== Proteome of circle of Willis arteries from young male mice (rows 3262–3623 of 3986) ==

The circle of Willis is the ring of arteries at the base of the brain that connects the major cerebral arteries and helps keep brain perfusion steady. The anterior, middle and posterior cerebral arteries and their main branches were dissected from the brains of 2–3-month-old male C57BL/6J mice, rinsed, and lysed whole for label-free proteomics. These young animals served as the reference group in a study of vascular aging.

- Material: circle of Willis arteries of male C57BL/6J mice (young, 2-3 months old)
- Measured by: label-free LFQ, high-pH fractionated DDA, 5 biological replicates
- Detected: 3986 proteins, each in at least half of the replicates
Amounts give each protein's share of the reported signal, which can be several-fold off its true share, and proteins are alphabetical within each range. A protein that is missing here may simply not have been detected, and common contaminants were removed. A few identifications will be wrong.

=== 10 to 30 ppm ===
- Iron-sulfur clusters transporter ABCB7, mitochondrial (Abcb7)
- BRISC complex subunit Abraxas 2 (Abraxas2)
- Arf-GAP with coiled-coil, ANK repeat and PH domain-containing protein 2 (Acap2)
- Acetyl-coenzyme A synthetase, cytoplasmic (Acss2)
- Adenosine deaminase (Ada)
- Disintegrin and metalloproteinase domain-containing protein 11 (Adam11)
- Adhesion G protein-coupled receptor A2 (Adgra2)
- Adhesion G protein-coupled receptor E5 (Adgre5)
- Adhesion G-protein coupled receptor G1 (Adgrg1)
- Activity-dependent neuroprotector homeobox protein (Adnp)
- Alpha-2A adrenergic receptor (Adra2a)
- Alkyldihydroxyacetonephosphate synthase, peroxisomal (Agps)
- Androgen-induced gene 1 protein (Aig1)
- Alpha-1,2-mannosyltransferase ALG9 (Alg9)
- Ankyrin repeat and MYND domain-containing protein 2 (Ankmy2)
- AP-3 complex subunit sigma-1 (Ap3s1)
- AP-3 complex subunit sigma-2 (Ap3s2)
- Apolipoprotein A-IV (Apoa4)
- DCC-interacting protein 13-beta (Appl2)
- ADP-ribosylation factor GTPase-activating protein 1 (Arfgap1)
- ADP-ribosylation factor GTPase-activating protein 3 (Arfgap3)
- Brefeldin A-inhibited guanine nucleotide-exchange protein 3 (Arfgef3)
- Rho GTPase-activating protein 26 (Arhgap26)
- Rho GTPase-activating protein 29 (Arhgap29)
- Rho guanine nucleotide exchange factor 1 (Arhgef1)
- Rho guanine nucleotide exchange factor 11 (Arhgef11)
- Rho guanine nucleotide exchange factor 6 (Arhgef6)
- Armadillo repeat-containing protein 8 (Armc8)
- Astrotactin-1 (Astn1)
- Ubiquitin-like modifier-activating enzyme ATG7 (Atg7)
- Calcium-transporting ATPase type 2C member 1 (Atp2c1)
- Probable phospholipid-transporting ATPase IIA (Atp9a)
- Transcriptional regulator ATRX (Atrx)
- Late secretory pathway protein AVL9 homolog (Avl9)
- BRISC and BRCA1-A complex member 1 (Babam1)
- Bcl2-associated agonist of cell death (Bad)
- BAI1-associated protein 3 (Baiap3)
- Dual E2 ubiquitin-conjugating enzyme/E3 ubiquitin-protein ligase BIRC6 (Birc6)
- Bridge-like lipid transfer protein family member 1 (Bltp1)
- BolA-like protein 1 (Bola1)
- Serine/threonine-protein kinase BRSK2 (Brsk2)
- BTB/POZ domain-containing protein 17 (Btbd17)
- Protein BUD31 homolog (Bud31)
- Voltage-dependent L-type calcium channel subunit beta-1 (Cacnb1)
- Multifunctional protein CAD (Cad)
- Coiled-coil domain-containing protein 102A (Ccdc102a)
- Coiled-coil domain-containing protein 124 (Ccdc124)
- Coiled-coil domain-containing protein 141 (Ccdc141)
- Centriole, cilia and spindle-associated protein (Ccsap)
- CD109 antigen (Cd109)
- Complement component C1q receptor (Cd93)
- Cell division cycle protein 23 homolog (Cdc23)
- Parafibromin (Cdc73)
- Cyclin-dependent kinase 9 (Cdk9)
- Cyclin-dependent kinase inhibitor 1B (Cdkn1b)
- Ceramide transfer protein (Cert1)
- Charged multivesicular body protein 2a (Chmp2a)
- H(+)/Cl(-) exchange transporter 5 (Clcn5/Clcn3)
- ATP-dependent clpX-like chaperone, mitochondrial (Clpx)
- CCR4-NOT transcription complex subunit 3 (Cnot3)
- Ciliary neurotrophic factor (Cntf)
- Ciliary neurotrophic factor receptor subunit alpha (Cntfr)
- Cytochrome c oxidase assembly factor 7 (Coa7)
- Coatomer subunit gamma-2 (Copg2)
- Carboxypeptidase D (Cpd)
- Copine-2 (Cpne2)
- Copine-4 (Cpne4)
- Cleavage and polyadenylation specificity factor subunit 1 (Cpsf1)
- Cleavage and polyadenylation specificity factor subunit 3 (Cpsf3)
- Cleavage and polyadenylation specificity factor subunit 7 (Cpsf7)
- Cytokine receptor-like factor 3 (Crlf3)
- C-terminal-binding protein 2 (Ctbp2)
- Alpha-catulin (Ctnnal1)
- Catenin delta-2 (Ctnnd2)
- CTP synthase 2 (Ctps2)
- Cullin-4A (Cul4a)
- Cytochrome b-245 chaperone 1 (Cybc1)
- Cholesterol 24-hydroxylase (Cyp46a1)
- Lanosterol 14-alpha demethylase (Cyp51a1)
- CXXC motif containing zinc binding protein (Czib)
- Small ribosomal subunit protein mS29 (Dap3)
- Death-associated protein kinase 3 (Dapk3)
- Aspartate--tRNA ligase, mitochondrial (Dars2)
- Aromatic-L-amino-acid decarboxylase (Ddc)
- ATP-dependent RNA helicase DDX42 (Ddx42)
- Diacylglycerol kinase theta (Dgkq)
- Trans-1,2-dihydrobenzene-1,2-diol dehydrogenase (Dhdh)
- Disco-interacting protein 2 homolog B (Dip2b)
- Dip2c protein (Dip2c)
- DnaJ heat shock protein family (Hsp40) member C13 (Dnajc13)
- Dual specificity protein phosphatase 15 (Dusp15)
- Dysferlin (Dysf)
- Evolutionarily conserved signaling intermediate in Toll pathway, mitochondrial (Ecsit)
- Endothelial differentiation-related factor 1 (Edf1)
- Protein EFR3 homolog B (Efr3b)
- Translation initiation factor eIF2B subunit beta (Eif2b2)
- Translation initiation factor eIF2B subunit gamma (Eif2b3)
- Translation initiation factor eIF2B subunit delta (Eif2b4)
- ELAV-like protein 4 (Elavl4/Elavl2)
- Ectonucleotide pyrophosphatase/phosphodiesterase family member 3 (Enpp3)
- Bis(5'-adenosyl)-triphosphatase enpp4 (Enpp4)
- Protein 4.2 (Epb42)
- Ephrin type-B receptor 4 (Ephb4)
- Erbin (Erbin)
- Endoplasmic reticulum-Golgi intermediate compartment protein 3 (Ergic3)
- Ena/VASP-like protein (Evl)
- Exocyst complex component 2 (Exoc2)
- Exocyst complex component 3 (Exoc3)
- Prothrombin (F2)
- Protein FAM107B (Fam107b)
- Protein FAM241B (Fam241b)
- Protein FAM3C (Fam3c)
- Four and a half LIM domains protein 2 (Fhl2)
- Filamin A-interacting protein 1-like (Filip1l)
- Dimethylaniline monooxygenase [N-oxide-forming] 2 (Fmo2)
- Fragile X messenger ribonucleoprotein 1 (Fmr1)
- Formin-binding protein 1 (Fnbp1)
- FRY like transcription coactivator (Fryl)
- Far upstream element (FUSE) binding protein 3 (Fubp3)
- GDP-fucose protein O-fucosyltransferase 4 (Fut11)
- Guanidinoacetate N-methyltransferase (Gamt)
- Golgi to ER traffic protein 4 homolog (Get4)
- Ribosome-releasing factor 2, mitochondrial (Gfm2)
- Glucose-fructose oxidoreductase domain-containing protein 1 (Gfod1)
- GDNF family receptor alpha-2 (Gfra2)
- Guanine nucleotide-binding protein subunit alpha-12 (Gna12)
- Guanine nucleotide-binding protein subunit beta-5 (Gnb5)
- Glucosamine-6-phosphate deaminase 2 (Gnpda2)
- Golgin subfamily A member 3 (Golga3)
- Golgi reassembly-stacking protein 2 (Gorasp2)
- Glypican-1 (Gpc1)
- Phosphatidylinositol-glycan-specific phospholipase D (Gpld1)
- Glutamate receptor ionotropic, NMDA 1 (Grin1)
- Metabotropic glutamate receptor 3 (Grm3)
- General transcription factor 3C polypeptide 1 (Gtf3c1)
- GTP-binding protein 4 (Gtpbp4)
- Beta-glucuronidase (Gusb)
- GDH/6PGL endoplasmic bifunctional protein (H6pd)
- HCLS1-associated protein X-1 (Hax1)
- Protein deacetylase HDAC6 (Hdac6)
- Histamine N-methyltransferase (Hnmt)
- HCLS1-binding protein 3 (Hs1bp3)
- Huntingtin (Htt)
- Isoamyl acetate-hydrolyzing esterase 1 homolog (Iah1)
- GTP-binding protein (Ifi47)
- Insulin-like growth factor 1 receptor (Igf1r)
- T-cell immunomodulatory protein (Itfg1)
- Integrin alpha-8 (Itga8)
- Inter-alpha-trypsin inhibitor heavy chain H1 (Itih1)
- Inter-alpha-trypsin inhibitor heavy chain H3 (Itih3)
- Inositol-trisphosphate 3-kinase A (Itpka)
- Intersectin-2 (Itsn2)
- Potassium voltage-gated channel subfamily A member 1 (Kcna1)
- Lysine-specific histone demethylase 1A (Kdm1a)
- Kinase D-interacting substrate of 220 kDa (Kidins220)
- Kin of IRRE-like protein 1 (Kirrel1)
- L-2-hydroxyglutarate dehydrogenase, mitochondrial (L2hgdh)
- Endoribonuclease LACTB2 (Lactb2)
- La-related protein 7 (Larp7)
- Galectin-9 (Lgals9)
- Lipase maturation factor 2 (Lmf2)
- Lon protease homolog 2, peroxisomal (Lonp2)
- Lysophosphatidylcholine acyltransferase 2 (Lpcat2)
- Leucine-rich repeat and calponin homology domain-containing protein 4 (Lrch4)
- Leucine-rich repeat-containing protein 1 (Lrrc1)
- Membrane-associated guanylate kinase, WW and PDZ domain-containing protein 2 (Magi2)
- Beta-mannosidase (Manba)
- Mitogen-activated protein kinase kinase kinase kinase 4 (Map4k4)
- Malonyl-CoA-acyl carrier protein transacylase, mitochondrial (Mcat)
- Calcium uptake protein 3, mitochondrial (Micu3)
- Ubiquitin carboxyl-terminal hydrolase MINDY-2 (Mindy2)
- MOB kinase activator 1A (Mob1a/Mob1b)
- Protein MON2 homolog (Mon2)
- Large ribosomal subunit protein uL1m (Mrpl1)
- Large ribosomal subunit protein mL41 (Mrpl41)
- Small ribosomal subunit protein mS27 (Mrps27)
- Small ribosomal subunit protein bS1m (Mrps28)
- Large ribosomal subunit protein mL65 (Mrps30)
- Small ribosomal subunit protein uS9m (Mrps9)
- Translation initiation factor IF-2, mitochondrial (Mtif2)
- E3 ubiquitin-protein ligase MYCBP2 (Mycbp2)
- Myosin-4 (Myh4)
- Myosin, light chain 12A, regulatory, non-sarcomeric (Myl12a)
- N-acetyl-D-glucosamine kinase (Nagk)
- SH2/SH3 adapter protein Nck1 (Nck1)
- Nucleoporin NDC1 (Ndc1)
- Adaptin ear-binding coat-associated protein 2 (Necap2)
- Ribosome quality control complex subunit NEMF (Nemf)
- Neurofibromin (Nf1)
- Merlin (Nf2)
- Ephexin-1 (Ngef)
- NHS-like protein 2 (Nhsl2)
- Atrial natriuretic peptide receptor 2 (Npr2)
- Neuronal pentraxin-1 (Nptx1)
- Death domain-containing membrane protein NRADD (Nradd)
- Nuclear receptor-binding protein (Nrbp1)
- Neuropilin-2 (Nrp2)
- Sterol-4-alpha-carboxylate 3-dehydrogenase, decarboxylating (Nsdhl)
- 5'-nucleotidase domain containing 2 (Nt5dc2)
- Netrin-1 (Ntn1)
- NEDD8 ultimate buster 1 (Nub1)
- U8 snoRNA-decapping enzyme (Nudt16)
- Tudor-interacting repair regulator protein (Nudt16l1)
- FMR1-interacting protein NUFIP2 (Nufip2)
- Numb-like protein (Numbl)
- Nuclear pore complex protein Nup133 (Nup133)
- Nuclear pore complex protein Nup160 (Nup160)
- Nucleoporin NUP188 (Nup188)
- Nuclear pore membrane glycoprotein 210 (Nup210)
- Nucleoporin NUP35 (Nup35)
- Nuclear pore complex protein Nup50 (Nup50)
- Protein odr-4 homolog (Odr4)
- Prolyl 3-hydroxylase 1 (P3h1)
- Polyadenylate-binding protein 2 (Pabpn1)
- Paladin (Pald1)
- Partitioning defective 3 homolog (Pard3)
- Presenilin-associated rhomboid-like protein, mitochondrial (Parl)
- Protein PBDC1 (Pbdc1)
- Protein polybromo-1 (Pbrm1)
- Poly(rC)-binding protein 3 (Pcbp3)
- PCI domain-containing protein 2 (Pcid2)
- Protein-L-isoaspartate O-methyltransferase domain-containing protein 1 (Pcmtd1)
- cGMP-specific 3',5'-cyclic phosphodiesterase (Pde5a)
- PDZ and LIM domain protein 2 (Pdlim2)
- PDZ domain-containing protein 8 (Pdzd8)
- Platelet endothelial aggregation receptor 1 (Pear1)
- Peflin (Pef1)
- Peroxisomal biogenesis factor 19 (Pex19)
- PEX5-related protein (Pex5l)
- Prefoldin subunit 1 (Pfdn1)
- Lysine-specific demethylase PHF2 (Phf2)
- Phosphoinositide 3-kinase regulatory subunit 4 (Pik3r4)
- Procollagen-lysine,2-oxoglutarate 5-dioxygenase 1 (Plod1)
- Phospholipid transfer protein (Pltp)
- Probable thioesterase PNKD (Pnkd)
- Bifunctional polynucleotide phosphatase/kinase (Pnkp)
- GDP-fucose protein O-fucosyltransferase 2 (Pofut2)
- Polymerase delta-interacting protein 2 (Poldip2)
- DNA-directed RNA polymerase II subunit RPB2 (Polr2b)
- Liprin-alpha-2 (Ppfia2)
- Peptidyl-prolyl cis-trans isomerase H (Ppih)
- Serine/threonine-protein phosphatase 2A 56 kDa regulatory subunit gamma isoform (Ppp2r5c)
- Serine/threonine-protein phosphatase 4 catalytic subunit (Ppp4c)
- Serine/threonine-protein phosphatase 6 catalytic subunit (Ppp6c)
- Serine/threonine-protein phosphatase 6 regulatory subunit 1 (Ppp6r1)
- Serine/threonine-protein phosphatase 6 regulatory subunit 3 (Ppp6r3)
- cAMP-dependent protein kinase type I-beta regulatory subunit (Prkar1b)
- Serine/threonine-protein kinase PRP4 homolog (Prp4k)
- Pre-mRNA-splicing factor 38B (Prpf38b)
- U4/U6 small nuclear ribonucleoprotein Prp4 (Prpf4)
- Phosphoribosyl pyrophosphate synthase-associated protein 1 (Prpsap1)
- Protein prune homolog 2 (Prune2)
- Proteasome activator complex subunit 3 (Psme3)
- Proteasome assembly chaperone 1 (Psmg1)
- Tyrosine-protein phosphatase non-receptor type 5 (Ptpn5)
- Tyrosine-protein phosphatase non-receptor type 6 (Ptpn6)
- Tyrosine-protein phosphatase non-receptor type 9 (Ptpn9)
- Receptor-type tyrosine-protein phosphatase C (Ptprc)
- Receptor-type tyrosine-protein phosphatase kappa (Ptprk)
- Pumilio homolog 2 (Pum2)
- Paxillin (Pxn)
- Uncharacterized protein FLJ45252 homolog (Q6PIU9)
- Nicotinate-nucleotide pyrophosphorylase [carboxylating] (Qprt)
- Rab11 family-interacting protein 5 (Rab11fip5)
- Ras-related protein Rab-34 (Rab34)
- Rab3 GTPase-activating protein non-catalytic subunit (Rab3gap2)
- Ankycorbin (Rai14)
- Ral GTPase-activating protein subunit alpha-1 (Ralgapa1)
- Ras GTPase-activating protein 1 (Rasa1)
- Ras GTPase-activating protein 3 (Rasa3)
- RasGAP-activating-like protein 1 (Rasal1)
- Ras-specific guanine nucleotide-releasing factor 2 (Rasgrf2)
- RAS guanyl-releasing protein 2 (Rasgrp2)
- CapZ-interacting protein (Rcsd1)
- RalBP1-associated Eps domain-containing protein 2 (Reps2)
- mRNA cap guanine-N(7) methyltransferase (Rnmt)
- Serine--tRNA ligase, mitochondrial (Sars2)
- SR-related CTD-associated factor 11 (Scaf11)
- Protein scribble homolog (Scrib)
- SCY1-like protein 2 (Scyl2)
- Stromal cell-derived factor 2 (Sdf2)
- 45 kDa calcium-binding protein (Sdf4)
- SEC14-like protein 2 (Sec14l2)
- Protein transport protein Sec23B (Sec23b)
- SEC24 homolog D, COPII coat complex component (Sec24d)
- Protein sel-1 homolog 1 (Sel1l)
- NK13 (Serpinb6b)
- Actin-histidine N-methyltransferase (Setd3)
- Seizure 6-like protein 2 (Sez6l2)
- Sideroflexin-2 (Sfxn2)
- SH3 domain-binding glutamic acid-rich-like protein 2 (Sh3bgrl2)
- Endophilin-A2 (Sh3gl1)
- Endophilin-A3 (Sh3gl3)
- Sialoadhesin (Siglec1)
- Suppressor of IKBKE 1 (Sike1)
- Vesicular glutamate transporter 2 (Slc17a6)
- Neutral amino acid transporter B(0) (Slc1a5)
- Mitochondrial glutamate carrier 2 (Slc25a18)
- Proton-coupled zinc antiporter SLC30A1 (Slc30a1)
- Adenosine 3'-phospho 5'-phosphosulfate transporter 1 (Slc35b2)
- Zinc transporter ZIP12 (Slc39a12)
- Mothers against decapentaplegic homolog 4 (Smad4)
- SWI/SNF-related matrix-associated actin-dependent regulator of chromatin subfamily A member 4 (Smarca4)
- Sphingomyelin phosphodiesterase (Smpd1)
- Syntaphilin (Snph)
- U5 small nuclear ribonucleoprotein 40 kDa protein (Snrnp40)
- VPS10 domain-containing receptor SorCS2 (Sorcs2)
- Mitochondrial inner membrane m-AAA protease component paraplegin (Spg7)
- Spindlin-1 (Spin1)
- SPRY domain-containing protein 7 (Spryd7)
- Signal recognition particle 14 kDa protein (Srp14)
- Serine and arginine-rich splicing factor 11 (Srsf11)
- Steryl-sulfatase (Sts)
- Syntaxin-18 (Stx18)
- Syntaxin-2 (Stx2)
- Syntaxin-5 (Stx5)
- Syntaxin-binding protein 2 (Stxbp2)
- Syntaxin-binding protein 5-like (Stxbp5l)
- SUN domain-containing protein 1 (Sun1)
- Transcription elongation factor SPT5 (Supt5h)
- Synapsin-3 (Syn3)
- Tapasin-related protein (Tapbpl)
- TBC1 domain family member 15 (Tbc1d15)
- FAST kinase domain-containing protein 4 (Tbrg4)
- Treacle protein (Tcof1)
- Tudor and KH domain-containing protein (Tdrkh)
- Protein THEM6 (Them6)
- THO complex subunit 2 (Thoc2)
- Fructose-2,6-bisphosphatase TIGAR (Tigar)
- Transmembrane and coiled-coil domain protein 3 (Tmcc3)
- Trimeric intracellular cation channel type B (Tmem38b)
- Transmembrane protein 51 (Tmem51)
- Target of EGR1 protein 1 (Toe1)
- Torsin-3A (Tor3a)
- Trafficking protein particle complex subunit 10 (Trappc10)
- Trafficking protein particle complex subunit 6B (Trappc6b)
- E3 ubiquitin-protein ligase TRIM47 (Trim47)
- Thyroid hormone receptor interactor 11 (Trip11)
- Tubulin alpha-8 chain (Tuba8)
- Ubiquitin-like modifier-activating enzyme 6 (Uba6)
- Ubiquitin-conjugating enzyme E2 R2 (Ube2r2/Cdc34)
- E3 ubiquitin-protein ligase UBR1 (Ubr1)
- Ubiquitin-fold modifier-conjugating enzyme 1 (Ufc1)
- Ubiquitin carboxyl-terminal hydrolase 11 (Usp11)
- Ubiquitin carboxyl-terminal hydrolase 15 (Usp15)
- Ubiquitin carboxyl-terminal hydrolase 4 (Usp4)
- Ubiquitin carboxyl-terminal hydrolase 46 (Usp46)
- Ubiquitin carboxyl-terminal hydrolase 47 (Usp47)
- Ubiquitin carboxyl-terminal hydrolase 8 (Usp8)
- Vitamin K epoxide reductase complex subunit 1-like protein 1 (Vkorc1l1)
- Vacuolar protein sorting-associated protein 33A (Vps33a)
- WASH complex subunit 1 (Washc1)
- WASH complex subunit 5 (Washc5)
- WW domain-binding protein 11 (Wbp11)
- WD repeat-containing protein 48 (Wdr48)
- WD repeat-containing protein 54 (Wdr54)
- Exportin-5 (Xpo5)
- Protein YIPF5 (Yipf5)
- Protein archease (Zbtb8os)
- Zinc finger CCCH domain-containing protein 18 (Zc3h18)
- Zinc finger C3HC-type protein 1 (Zc3hc1)
- Zinc finger protein 638 (Znf638)